# Arabidopsis thaliana PSBS, Photosystem II 22 kDa protein, chloroplastic [Q9XF91]

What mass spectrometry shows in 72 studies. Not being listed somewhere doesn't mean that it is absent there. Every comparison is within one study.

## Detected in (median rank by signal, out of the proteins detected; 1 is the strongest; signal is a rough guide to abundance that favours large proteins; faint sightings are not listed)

  seedling (Arabidopsis thaliana with Actinacidiphila bryophytorum); rank 22 of 2400 (1 study)
  seedling (Arabidopsis thaliana with Actinacidiphila cocklensis); rank 25 of 2400 (1 study)
  rosette; rank 42 of 3800 (3 studies, 32 to 110)
  leaf trichomes; rank 25 of 940 (1 study)
  shoot; rank 56 of 4100 (6 studies, 25 to 250)
  whole plant; rank 73 of 4600 (5 studies, 20 to 1700)
  seedling; rank 120 of 3500 (18 studies, middle half 52 to 510)
  leaf; rank 98 of 2300 (14 studies, middle half 43 to 140)
  seed; rank 140 of 4400 (2 studies)
  leaf epidermis (Arabidopsis thaliana with Fusarium graminearum); rank 260 of 3600 (1 study)
  leaf epidermis; rank 290 of 3700 (1 study)
  dry seed; rank 260 of 2800 (1 study)
  root; rank 1900 of 5700 (4 studies, 440 to 4000)
  cultured cells; rank 2000 of 3500 (1 study)

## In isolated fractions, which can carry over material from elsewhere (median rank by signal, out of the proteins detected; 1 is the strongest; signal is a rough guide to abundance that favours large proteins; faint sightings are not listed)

  shoot, thylakoids; rank 21 of 2600 (1 study)
  chloroplasts; rank 27 of 2000 (2 studies, 17 to 37)
  thylakoid, grana; rank 15 of 240 (1 study)
  leaf, thylakoid membranes; rank 33 of 1100 (3 studies, 27 to 33)
  leaf, thylakoid BN-PAGE band 1; rank 26 of 460 (1 study)
  leaf, chloroplasts; rank 49 of 1400 (1 study)
  thylakoid, stroma lamellae; rank 30 of 410 (1 study)
  leaf, thylakoid BN-PAGE band 2; rank 33 of 440 (1 study)
  leaf, plasmodesmata; rank 20 of 150 (1 study)
  leaf, thylakoid BN-PAGE band 3; rank 32 of 380 (1 study)
  seed, polysomes; rank 140 of 5300 (1 study)
  inflorescence, nuclei-enriched extract; rank 170 of 3200 (1 study)
  seed, monosomes; rank 330 of 6300 (1 study)
  leaf, cell wall; rank 230 of 2300 (1 study)
  leaf nuclei, nuclear extract; rank 200 of 1600 (1 study)
  root, plasma membrane; rank 350 of 4800 (1 study)
  leaf, membranes; rank 390 of 2000 (2 studies, 35 to 750)

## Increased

  whole seedlings of Arabidopsis thaliana Col-0 grown 3 days in the dark | 8 h white light vs 0 h (etiolated) | 1.8-fold (n=3)
  whole seedlings of Arabidopsis thaliana Col-0 grown 3 days in the dark | 12 h white light vs 0 h (etiolated) | 1.9-fold (n=3)
  whole seedlings of Arabidopsis thaliana Col-0 grown 3 days in the dark | 24 h white light vs 0 h (etiolated) | 5.7-fold (n=3)
  whole seedlings of Arabidopsis thaliana Col-0 grown 3 days in the dark | 48 h white light vs 0 h (etiolated) | 11-fold (n=3); this study has 2 more such comparisons
  Arabidopsis thaliana cell suspension cultures | light-grown vs dark-grown | 48-fold (n=4)

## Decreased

  leaves of Arabidopsis thaliana | amiNAA10 knockdown vs wild type | 3.7-fold (n=3)
  leaves of 28-day-old Arabidopsis thaliana plants | pNHP1 line vs wild type | 1.5-fold (n=3)
  leaves of 28-day-old Arabidopsis thaliana plants | pNHP2 line vs wild type | 1.5-fold (n=3)
  seeds of Arabidopsis thaliana accession Col-0 | imbibed (48 h) vs after-ripened seeds, monosomal fraction | 5.9-fold (n=3)
  seeds of Arabidopsis thaliana accession Cvi-0 | imbibed (48 h) vs after-ripened seeds, monosomal fraction | 2.4-fold (n=3)
  seedlings of Arabidopsis thaliana Col-0 | clpc1 mutant vs wild type | 1.6-fold (n=3)
  seedlings of Arabidopsis thaliana Col-0 | gun1-101 clpc1 double mutant (20 days) vs wild type (11 days) | 1.7-fold (n=3)
  3-day-old Arabidopsis thaliana seedlings | bpg2 mutant with heterozygous uS10c deletion vs wild type | 2.9-fold (n=3)
  6-day-old Arabidopsis thaliana Col-0 seedlings | lincomycin vs untreated, in Col-0 | 120-fold (n=3)
  6-day-old Arabidopsis thaliana gun1-102 mutant seedlings | lincomycin vs untreated, in gun1-102 mutant | 100-fold (n=3)
  whole Arabidopsis thaliana plants | var1-1 mutant vs wild type, under cold stress at 12 °C | 8.3-fold (n=3)
  Arabidopsis thaliana Col-0 plants | nitrogen starvation vs control with nitrogen | 2.4-fold (n=4)
  Arabidopsis thaliana plants | nitrogen starvation vs control with nitrogen, in atg5 knockout | 1.6-fold (n=4)
  Arabidopsis thaliana plants | nitrogen starvation vs control with nitrogen, in atg7 knockout | 1.6-fold (n=4)
  Arabidopsis thaliana plants | carbon starvation vs control with carbon, in atg8 nine-gene mutant | 1.7-fold (n=4)
  Arabidopsis thaliana plants | nitrogen starvation vs control with nitrogen, in atg8 nine-gene mutant | 1.5-fold (n=4)

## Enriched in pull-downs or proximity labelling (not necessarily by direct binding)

  anti-GFP pull-downs from three-week-old Arabidopsis thaliana plants | SWP73B-YFP pull-down vs YFP-only control | 2.9-fold (n=6)
  anti-GFP pull-downs from three-week-old Arabidopsis thaliana plants | SWI3D-YFP pull-down vs YFP-only control | 2.3-fold (n=3)
  streptavidin pull-downs of biotinylated proteins from Arabidopsis thaliana seedlings | Turbo-FMT pull-down vs Turbo-YFP pull-down | 14-fold (n=3)

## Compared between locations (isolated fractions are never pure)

  Arabidopsis thaliana | purified trichomes vs trichome-depleted leaf | 11-fold lower (n=4)